Sus scrofa XP_020946577.1 – glycerol-3-phosphate dehydrogenase

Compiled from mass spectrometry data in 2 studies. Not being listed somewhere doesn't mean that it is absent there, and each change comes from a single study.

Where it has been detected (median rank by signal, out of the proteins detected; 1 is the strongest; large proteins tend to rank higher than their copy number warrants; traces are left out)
- biceps femoris muscle; #41 of 910 (1 study)
- triceps brachii muscle; #43 of 950 (1 study)
- skeletal muscle; #81 of 1800 (2 studies, 57 to 100)
- skeletal muscle (upper arm); #91 of 1600 (1 study)
- skeletal muscle (thigh); #99 of 1700 (1 study)

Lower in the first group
- DMD exon 52 deletion vs wild type, younger than 1 week — skeletal muscle of domestic pigs — 3.1-fold (n=4)